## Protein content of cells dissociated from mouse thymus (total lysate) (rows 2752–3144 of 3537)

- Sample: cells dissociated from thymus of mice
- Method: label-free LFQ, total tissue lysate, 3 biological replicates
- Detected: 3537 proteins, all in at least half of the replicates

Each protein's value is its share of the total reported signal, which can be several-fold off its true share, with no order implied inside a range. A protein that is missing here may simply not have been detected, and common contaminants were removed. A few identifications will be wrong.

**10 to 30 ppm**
gene_name	protein_name
Aamdc	Mth938 domain-containing protein
Abhd10	Palmitoyl-protein thioesterase ABHD10, mitochondrial
Abhd14b	Putative protein-lysine deacylase ABHD14B
Acox3	Peroxisomal acyl-coenzyme A oxidase 3
Acp5	Tartrate-resistant acid phosphatase type 5
Acsl3	Fatty acid CoA ligase Acsl3
Actr5	Actin-related protein 5
Adam10	Disintegrin and metalloproteinase domain-containing protein 10
Ado	2-aminoethanethiol dioxygenase
Adss1	Adenylosuccinate synthetase isozyme 1
Afg3l1	Mitochondrial inner membrane m-AAA protease component AFG3L1
Aftph	Aftiphilin
Akr1c13	Aldo-keto reductase family 1 member C13
Alg10b	Dol-P-Glc:Glc(2)Man(9)GlcNAc(2)-PP-Dol alpha-1,2-glucosyltransferase
Alg8	Dolichyl pyrophosphate Glc1Man9GlcNAc2 alpha-1,3-glucosyltransferase
Amdhd2	N-acetylglucosamine-6-phosphate deacetylase
Anapc1	Anaphase-promoting complex subunit 1
Anapc2	Anaphase-promoting complex subunit 2
Anapc4	Anaphase-promoting complex subunit 4
Anapc5	Anaphase-promoting complex subunit 5
Ankle2	Ankyrin repeat and LEM domain-containing protein 2
Ano10	Anoctamin-10
Ap1g2	AP-1 complex subunit gamma-like 2
Ap1s1	AP-1 complex subunit sigma-1A
Ap2s1	AP-2 complex subunit sigma
Arf4	ADP-ribosylation factor 4
Arfgef2	Brefeldin A-inhibited guanine nucleotide-exchange protein 2
Arhgef7	Rho guanine nucleotide exchange factor 7
Arnt	Aryl hydrocarbon receptor nuclear translocator
Atp11c	Phospholipid-transporting ATPase 11C
Atp6ap1	V-type proton ATPase subunit S1
Atxn7l3b	Ataxin-7-like protein 3B
Auh	Methylglutaconyl-CoA hydratase, mitochondrial
Aup1	Lipid droplet-regulating VLDL assembly factor AUP1
B4galnt1	Beta-1,4 N-acetylgalactosaminyltransferase 1
Bag4	BAG family molecular chaperone regulator 4
Becn1	Beclin-1
Blvrb	Flavin reductase (NADPH)
Bnip2	BCL2/adenovirus E1B 19 kDa protein-interacting protein 2
Bpgm	Bisphosphoglycerate mutase
Casc3	Protein CASC3
Ccdc51	Mitochondrial potassium channel
Ccdc93	Coiled-coil domain-containing protein 93
Ccnk	Cyclin-K
Ccz1	Vacuolar fusion protein CCZ1 homolog
Cd48	CD48 antigen
Cdc40	Pre-mRNA-processing factor 17
Cep43	Centrosomal protein 43
Chchd1	Small ribosomal subunit protein mS37
Chd1	Chromodomain-helicase-DNA-binding protein 1
Chek1	Serine/threonine-protein kinase Chk1
Chm	Rab proteins geranylgeranyltransferase component A 1
Chrac1	Chromatin accessibility complex protein 1
Ckap5	Cytoskeleton-associated protein 5
Clk3	Dual specificity protein kinase CLK3
Clptm1	Putative lipid scramblase CLPTM1
Cltb	Clathrin light chain B
Cmtm7	CKLF-like MARVEL transmembrane domain-containing protein 7
Cnot6l	CCR4-NOT transcription complex subunit 6-like
Cnot8	CCR4-NOT transcription complex subunit 8
Colgalt1	Procollagen galactosyltransferase 1
Commd1	COMM domain-containing protein 1
Commd2	COMM domain-containing protein 2
Commd9	COMM domain-containing protein 9
Cops7b	COP9 signalosome complex subunit 7b
Cox17	Cytochrome c oxidase copper chaperone
Crip2	Cysteine-rich protein 2
Crtc3	CREB-regulated transcription coactivator 3
Ctc1	CST complex subunit CTC1
Custos	Protein CUSTOS
Cxxc1	CXXC-type zinc finger protein 1
Dars2	Aspartate--tRNA ligase, mitochondrial
Daxx	Death domain-associated protein 6
Dcaf11	DDB1- and CUL4-associated factor 11
Dctn3	Dynactin subunit 3
Dcun1d5	DCN1-like protein 5
Dda1	DET1- and DDB1-associated protein 1
Ddx56	Probable ATP-dependent RNA helicase DDX56
Degs1	Sphingolipid delta(4)-desaturase DES1
Dffb	DNA fragmentation factor subunit beta
Diablo	Diablo IAP-binding mitochondrial protein
Dido1	Death-inducer obliterator 1
Dimt1	Dimethyladenosine transferase
Dkc1	H/ACA ribonucleoprotein complex subunit DKC1
Dnaaf10	Dynein axonemal assembly factor 10
Dnaja3	DnaJ homolog subfamily A member 3, mitochondrial
Dnajc10	DnaJ homolog subfamily C member 10
Dtd2	D-aminoacyl-tRNA deacylase 2
Dyrk1a	Dual specificity tyrosine-phosphorylation-regulated kinase 1A
Eef2k	Eukaryotic elongation factor 2 kinase
Eif1ad	Probable RNA-binding protein EIF1AD
Eif4a2	Eukaryotic initiation factor 4A-II
Eif4g3	Eukaryotic translation initiation factor 4 gamma 3
Elmo2	Engulfment and cell motility protein 2
Emc3	ER membrane protein complex subunit 3
Emg1	Ribosomal RNA small subunit methyltransferase NEP1
Ensa	Alpha-endosulfine
Etnk1	Ethanolamine kinase 1
Eya3	Protein phosphatase EYA3
Fam114a2	Protein FAM114A2
Fbxl8	F-box/LRR-repeat protein 8
Fbxo3	F-box only protein 3
Fbxw11/Btrc	F-box/WD repeat-containing protein 11
Fhod1	FH1/FH2 domain-containing protein 1
Fibp	Acidic fibroblast growth factor intracellular-binding protein
Flot1	Flotillin-1
Flot2	Flotillin-2
Frmd8	FERM domain-containing protein 8
Fundc2	FUN14 domain-containing protein 2
Gabarap	Gamma-aminobutyric acid receptor-associated protein
Gale	UDP-glucose 4-epimerase
Gba2	Non-lysosomal glucosylceramidase
Gcsh	Glycine cleavage system H protein, mitochondrial
Gga2	ADP-ribosylation factor-binding protein GGA2
Ggact	Gamma-glutamylaminecyclotransferase
Ggps1	Geranylgeranyl pyrophosphate synthase
Gnpda2	Glucosamine-6-phosphate deaminase 2
Gns	N-acetylglucosamine-6-sulfatase
Golga5	Golgin subfamily A member 5
Grsf1	G-rich sequence factor 1
Gstz1	Maleylacetoacetate isomerase
Hdac3	Histone deacetylase 3
Helz	Probable helicase with zinc finger domain
Hint3	Adenosine 5'-monophosphoramidase HINT3
Hpf1	Histone PARylation factor 1
Htatip2	Protein HTATIP2
Ifi35	Interferon-induced 35 kDa protein homolog
Ifit1	Antiviral innate immune response effector IFIT1
Il2rg	Cytokine receptor common subunit gamma
IntS13	Integrator complex subunit 13
Ints9	Integrator complex subunit 9
Irgq	Immunity-related GTPase family Q protein
Itga4	Integrin alpha-4
Kcmf1	E3 ubiquitin-protein ligase KCMF1
Keap1	Kelch-like ECH-associated protein 1
Kras	GTPase KRas
Kti12	Protein KTI12 homolog
Ktn1	Kinectin
Kyat1	Kynurenine--oxoglutarate transaminase 1
Larp4b	La-related protein 4B
Las1l	Ribosomal biogenesis protein LAS1L
Lbh	Protein LBH
Ldah	Lipid droplet-associated hydrolase
Limk2	LIM domain kinase 2
Llgl1	Lethal(2) giant larvae protein homolog 1
Lrrc8c	Volume-regulated anion channel subunit LRRC8C
Ly75	Lymphocyte antigen 75
Maip1	m-AAA protease-interacting protein 1, mitochondrial
Man1a1	Mannosyl-oligosaccharide 1,2-alpha-mannosidase IA
Man2b2	Epididymis-specific alpha-mannosidase
Mapk7	Mitogen-activated protein kinase 7
Mapre2	Microtubule-associated protein RP/EB family member 2
Mettl14	N(6)-adenosine-methyltransferase non-catalytic subunit METTL14
Mettl2	tRNA N(3)-cytidine methyltransferase METTL2
Mfap1b/Mfap1a	Microfibrillar-associated protein 1B
Mrfap1	MORF4 family-associated protein 1
Mrpl14	Large ribosomal subunit protein uL14m
Mrpl16	Large ribosomal subunit protein uL16m
Mrpl19	Large ribosomal subunit protein bL19m
Mrpl30	Large ribosomal subunit protein uL30m
Mrpl33	Large ribosomal subunit protein bL33m
Mrpl40	Large ribosomal subunit protein mL40
Mrps11	Small ribosomal subunit protein uS11m
Mrps18a	Large ribosomal subunit protein mL66
Mrps21	Small ribosomal subunit protein bS21m
Mrps24	Small ribosomal subunit protein uS3m
Msto1	Protein misato homolog 1
Mtmr2	Phosphatidylinositol-3,5-bisphosphate 3-phosphatase MTMR2
Mtmr3	Phosphatidylinositol-3,5-bisphosphate 3-phosphatase MTMR3
Mtor	Serine/threonine-protein kinase mTOR
Mtr	Methionine synthase
Mvd	Diphosphomevalonate decarboxylase
Mvp	Major vault protein
Mzb1	Marginal zone B- and B1-cell-specific protein
Nabp2	SOSS complex subunit B1
Nbeal2	Neurobeachin-like protein 2
Nceh1	Neutral cholesterol ester hydrolase 1
Ncoa2	Nuclear receptor coactivator 2
Ndrg2	Protein NDRG2
Nedd1	Protein NEDD1
Nelfcd	Negative elongation factor D
Nelfe	Negative elongation factor E
Nfkb2	Nuclear factor NF-kappa-B p100 subunit
Nhlrc3	NHL repeat-containing protein 3
Niban1	Protein Niban 1
Nme3	Nucleoside diphosphate kinase 3
Nob1	RNA-binding protein NOB1
Nop16	Nucleolar protein 16
Nptn	Neuroplastin
Nrf1	Nuclear respiratory factor 1
Ntaq1	Protein N-terminal glutamine amidohydrolase
Nufip2	FMR1-interacting protein NUFIP2
Nup133	Nuclear pore complex protein Nup133
Nxf1	Nuclear RNA export factor 1
Otulin	Ubiquitin thioesterase otulin
Oxsm	3-oxoacyl-[acyl-carrier-protein] synthase, mitochondrial
Padi2	Protein-arginine deiminase type-2
Pan2	PAN2-PAN3 deadenylation complex catalytic subunit Pan2
Pank4	4'-phosphopantetheine phosphatase
Parp10	Protein mono-ADP-ribosyltransferase PARP10
Parp14	Protein mono-ADP-ribosyltransferase PARP14
Parp3	Protein mono-ADP-ribosyltransferase PARP3
Parp9	Protein mono-ADP-ribosyltransferase PARP9
Pars2	Probable proline--tRNA ligase, mitochondrial
Pclaf	PCNA-associated factor
Pdp1	[Pyruvate dehydrogenase [acetyl-transferring]]-phosphatase 1, mitochondrial
Pds5b	Sister chromatid cohesion protein PDS5 homolog B
Pdxdc1	Pyridoxal-dependent decarboxylase domain-containing protein 1
Pea15	Astrocytic phosphoprotein PEA-15
Pex5	Peroxisomal targeting signal 1 receptor
Pggt1b	Geranylgeranyl transferase type-1 subunit beta
Pik3cg	Phosphatidylinositol 4,5-bisphosphate 3-kinase catalytic subunit gamma isoform
Pip5k1c	Phosphatidylinositol 4-phosphate 5-kinase type-1 gamma
Plcl1	Inactive phospholipase C-like protein 1
Pld4	5'-3' exonuclease PLD4
Plec	Plectin
Pmvk	Phosphomevalonate kinase
Pno1	RNA-binding protein PNO1
Pole3	DNA polymerase epsilon subunit 3
Polr2j	DNA-directed RNA polymerase II subunit RPB11
Pon2	Serum paraoxonase/arylesterase 2
Pou2f1	POU domain, class 2, transcription factor 1
Ppip5k2	Inositol hexakisphosphate and diphosphoinositol-pentakisphosphate kinase 2
Ppp4r1	Serine/threonine-protein phosphatase 4 regulatory subunit 1
Ppp4r3b	Serine/threonine-protein phosphatase 4 regulatory subunit 3B
Prrc1	Protein PRRC1
Ptcd2	Pentatricopeptide repeat-containing protein 2, mitochondrial
Ptpn23	Tyrosine-protein phosphatase non-receptor type 23
Q8WUR0	Protein C19orf12 homolog
Qrsl1	Glutamyl-tRNA(Gln) amidotransferase subunit A, mitochondrial
Qtrt1	Queuine tRNA-ribosyltransferase catalytic subunit 1
Rab5b	Ras-related protein Rab-5B
Ralgps2	Ras-specific guanine nucleotide-releasing factor RalGPS2
Rbl2	Retinoblastoma-like protein 2
Rbm26	RNA-binding protein 26
Rbm42	RNA-binding protein 42
Rbm7	RNA-binding protein 7
Rbx1	E3 ubiquitin-protein ligase RBX1
Rcbtb2	RCC1 and BTB domain-containing protein 2
Rhot2	Mitochondrial Rho GTPase 2
Riok1	Serine/threonine-protein kinase RIO1
Ripk1	Receptor-interacting serine/threonine-protein kinase 1
Rmnd5a	E3 ubiquitin-protein ligase RMND5A
Rnf14	E3 ubiquitin-protein ligase RNF14
Rnf214	RING finger protein 214
Rnf31	E3 ubiquitin-protein ligase RNF31
Rras	Ras-related protein R-Ras
Rtf2	Replication termination factor 2
Rusf1	RUS family member 1
Sap30bp	SAP30-binding protein
Saraf	Store-operated calcium entry-associated regulatory factor
Scaf1	Splicing factor, arginine/serine-rich 19
Scyl1	N-terminal kinase-like protein
Sde2	Splicing regulator SDE2
Sell	L-selectin
Sfr1	Swi5-dependent recombination DNA repair protein 1 homolog
Sfswap	Splicing factor, suppressor of white-apricot homolog
Shcbp1	SHC SH2 domain-binding protein 1
Siae	Sialate O-acetylesterase
Sike1	Suppressor of IKBKE 1
Sla	Src-like-adapter
Slamf6	SLAM family member 6
Slbp	Histone RNA hairpin-binding protein
Slc25a20	Mitochondrial carnitine/acylcarnitine carrier protein
Slc38a2	Sodium-coupled neutral amino acid symporter 2
Slc39a7	Zinc transporter SLC39A7
Slc7a6	Y+L amino acid transporter 2
Smad4	Mothers against decapentaplegic homolog 4
Smarcad1	SWI/SNF-related matrix-associated actin-dependent regulator of chromatin subfamily A containing DEAD/H box 1
Smg6	Telomerase-binding protein EST1A
Snapin	SNARE-associated protein Snapin
Snrnp70	U1 small nuclear ribonucleoprotein 70 kDa
Snx17	Sorting nexin-17
Snx30	Sorting nexin-30
Spc25	Kinetochore protein Spc25
Sptlc1	Serine palmitoyltransferase 1
Sqstm1	Sequestosome-1
Srsf3	Serine/arginine-rich splicing factor 3
Srsf7	Serine/arginine-rich splicing factor 7
Ssh2	Protein phosphatase Slingshot homolog 2
Sumf2	Inactive C-alpha-formylglycine-generating enzyme 2
Synj1	Synaptojanin-1
Syvn1	E3 ubiquitin-protein ligase synoviolin
Tacc1	Transforming acidic coiled-coil-containing protein 1
Taf10	Transcription initiation factor TFIID subunit 10
Tars2	Threonine--tRNA ligase, mitochondrial
Tax1bp1	Tax1-binding protein 1 homolog
Tbc1d1	TBC1 domain family member 1
Tbc1d10a	TBC1 domain family member 10A
Tbc1d17	TBC1 domain family member 17
Tbcc	Tubulin-specific chaperone C
Tbk1	Serine/threonine-protein kinase TBK1
Tbl3	Transducin beta-like protein 3
Tbrg4	FAST kinase domain-containing protein 4
Tdg	G/T mismatch-specific thymine DNA glycosylase
Tfdp1	Transcription factor Dp-1
Timm10	Mitochondrial import inner membrane translocase subunit Tim10
Timm17b	Mitochondrial import inner membrane translocase subunit Tim17-B
Timm29	Mitochondrial import inner membrane translocase subunit Tim29
Tipin	TIMELESS-interacting protein
Tma16	Translation machinery-associated protein 16
Tmco1	Calcium load-activated calcium channel
Tmed3	Transmembrane emp24 domain-containing protein 3
Tmed4	Transmembrane emp24 domain-containing protein 4
Tmem222	Transmembrane protein 222
Tnfaip3	Tumor necrosis factor alpha-induced protein 3
Toe1	Target of EGR1 protein 1
Tra2b	Transformer-2 protein homolog beta
Traf3ip3	TRAF3-interacting JNK-activating modulator
Trappc5	Trafficking protein particle complex subunit 5
Trip12	E3 ubiquitin-protein ligase TRIP12
Trip4	Activating signal cointegrator 1
Trmt1	tRNA (guanine(26)-N(2))-dimethyltransferase
Trmt1l	tRNA (guanine(27)-N(2))-dimethyltransferase
Ttc1	Tetratricopeptide repeat protein 1
Ttc9c	Tetratricopeptide repeat protein 9C
Ttpal	Alpha-tocopherol transfer protein-like
Tut4	Terminal uridylyltransferase 4
U2surp	U2 snRNP-associated SURP motif-containing protein
Ube2a	Ubiquitin-conjugating enzyme E2 A
Ubl4a	Ubiquitin-like protein 4A
Ublcp1	Ubiquitin-like domain-containing CTD phosphatase 1
Ubxn6	UBX domain-containing protein 6
Uchl1	Ubiquitin carboxyl-terminal hydrolase isozyme L1
Uck1	Uridine-cytidine kinase 1
Uck2	Uridine-cytidine kinase 2
Ucp1	Mitochondrial brown fat uncoupling protein 1
Unk	RING finger protein unkempt homolog
Uros	Uroporphyrinogen-III synthase
Usp24	Ubiquitin carboxyl-terminal hydrolase 24
Usp8	Ubiquitin carboxyl-terminal hydrolase 8
Vamp8	Vesicle-associated membrane protein 8
Vipas39	Spermatogenesis-defective protein 39 homolog
Vma22	Vacuolar ATPase assembly protein VMA22
Vps11	Vacuolar protein sorting-associated protein 11 homolog
Vps18	Vacuolar protein sorting-associated protein 18 homolog
Vps37b	Vacuolar protein sorting-associated protein 37B
Vti1b	Vesicle transport through interaction with t-SNAREs homolog 1B
Wdr3	WD repeat-containing protein 3
Yju2	Splicing factor YJU2
Ypel5	Protein yippee-like 5
Yrdc	Threonylcarbamoyl-AMP synthase
Ythdc1	YTH domain-containing protein 1
Zer1	Protein zer-1 homolog
Zfand6	AN1-type zinc finger protein 6
Zgpat	Zinc finger CCCH-type with G patch domain-containing protein
Zmiz1	Zinc finger MIZ domain-containing protein 1
Znf24	Zinc finger protein 24
Znf512	Zinc finger protein 512
Znf593	Zinc finger protein 593
Znf598	E3 ubiquitin-protein ligase ZNF598
Znf668	Zinc finger protein 668
Znf787	Zinc finger protein 787

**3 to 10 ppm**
gene	protein_name
Aagab	Alpha- and gamma-adaptin-binding protein p34
Arl1	ADP-ribosylation factor-like protein 1
Ccdc50	Coiled-coil domain-containing protein 50
Cep170	Centrosomal protein of 170 kDa
Cux1	Homeobox protein cut-like 1
Dcxr	L-xylulose reductase
Dsn1	Kinetochore-associated protein DSN1 homolog
Eef1akmt2	EEF1A lysine methyltransferase 2
Flad1	FAD synthase
Irf2bpl	Probable E3 ubiquitin-protein ligase IRF2BPL
Isg20	Interferon-stimulated gene 20 kDa protein
Itgax	Integrin alpha-X
Mark3	MAP/microtubule affinity-regulating kinase 3
Maz	Myc-associated zinc finger protein
Med15	Mediator of RNA polymerase II transcription subunit 15
Mfn1	Mitofusin-1
Nfkbie	NF-kappa-B inhibitor epsilon
Nolc1	Nucleolar and coiled-body phosphoprotein 1
Npc1	NPC intracellular cholesterol transporter 1
Pias1	E3 SUMO-protein ligase PIAS1
Pik3c3	Phosphatidylinositol 3-kinase catalytic subunit type 3
Plcl2	Inactive phospholipase C-like protein 2
Plekho2	Pleckstrin homology domain-containing family O member 2
Ppif	Peptidyl-prolyl cis-trans isomerase F, mitochondrial
Prkd3	Serine/threonine-protein kinase D3
Psmb5	Proteasome subunit beta type-5
Rbl1	Retinoblastoma-like protein 1
Rchy1	RING finger and CHY zinc finger domain-containing protein 1
Slc25a22	Mitochondrial glutamate carrier 1
Smyd3	Histone-lysine N-methyltransferase SMYD3
Strn4	Striatin-4
Sts	Steryl-sulfatase
Surf2	Surfeit locus protein 2
Tcf3	Transcription factor E2-alpha
Tdrkh	Tudor and KH domain-containing protein
Tmem30a	Cell cycle control protein 50A
Tom1	Target of Myb1 membrane trafficking protein
Ttc5	Tetratricopeptide repeat protein 5
Vav2	Guanine nucleotide exchange factor VAV2
Zmat2	Zinc finger matrin-type protein 2